== ATP synthase subunit C lysine N-methyltransferase (ATPSCKMT) in Homo sapiens ==

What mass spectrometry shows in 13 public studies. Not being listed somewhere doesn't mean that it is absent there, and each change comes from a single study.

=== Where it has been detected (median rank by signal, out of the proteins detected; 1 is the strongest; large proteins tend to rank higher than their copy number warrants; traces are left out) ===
decidua [#1300 of 1900 (1 study)]
LNCaP cells [#4500 of 8800 (1 study)]
MV4-11 cells [#5000 of 7400 (1 study)]
HEK293 cells [#5500 of 8100 (1 study)]

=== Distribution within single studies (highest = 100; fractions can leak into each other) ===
SK-BR-3 cells 100, HCC1954 cells 87, MCF7 cells 71, HCC1569 cells 65, down to LCC2 cells 39
T47D cells 100, HCC1419 cells 89, MCF7 cells 73, HCC38 cells 69, down to BT-20 cells 32

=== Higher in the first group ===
iPSC 201B7 vs parental dermal fibroblasts [human induced pluripotent stem cells 201B7 vs human dermal fibroblasts HDF1388 in culture]: quantified only in iPSC (n=3)
tamoxifen-resistant (TAMR) vs parental, both serum-starved and unstimulated [human MCF7 breast cancer cells]: 2.4× (n=3)
tamoxifen-resistant (TAMR) cells with 4-hydroxytamoxifen vs parental cells in normal medium [human MCF7 breast cancer cells]: 2.7× (n=3)

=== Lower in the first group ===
Inflachromene (5 days) vs untreated [proliferative early-passage human IMR90 lung fibroblasts]: 2.1× (n=3)
serum starvation (0.01% FBS, 1 day) vs complete medium [proliferative early-passage human IMR90 lung fibroblasts]: 1.7× (n=3)
IFN-γ (48 h) vs no IFN-γ, both with PTP4A1 siRNA [human NCI-H1944 lung adenocarcinoma cells]: 1.5× (n=3)
10 µM TBBPA vs DMSO (8 days) [in vitro differentiated human SGBS adipocytes]: 2× (n=4)

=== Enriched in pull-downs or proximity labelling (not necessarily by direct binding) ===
NDUFA9 pull-down vs mitochondrial-targeted control, empty vector, DMSO [streptavidin pull-downs of mitochondrial fractions from human cultured cells expressing TurboID (BF) fusions]: 3.8× (n=3)
ATP5A pull-down vs mitochondrial-targeted control, empty vector, DMSO [streptavidin pull-downs of mitochondrial fractions from human cultured cells expressing TurboID (BF) fusions]: 3.3× (n=3)
EGFP-MAST1 truncation mast116 pull-down vs EGFP alone [GFP-Trap pull-downs from human HEK293 cells overexpressing EGFP-tagged constructs]: quantified only in MAST1 trunc 116 (n=3)
EGFP-MAST1 truncation mast168 pull-down vs EGFP alone [GFP-Trap pull-downs from human HEK293 cells overexpressing EGFP-tagged constructs]: quantified only in MAST1 trunc 168 (n=3)
AFG3L2-His pull-down vs cells without His-tagged bait [anti-His pull-downs from human HEK293T Flp-In T-REx cells after DSP cross-linking and digitonin lysis]: 3.9× (n=4)
AFG3L2 E408Q-His pull-down vs cells without His-tagged bait [anti-His pull-downs from human HEK293T Flp-In T-REx cells after DSP cross-linking and digitonin lysis]: 7.2× (n=4)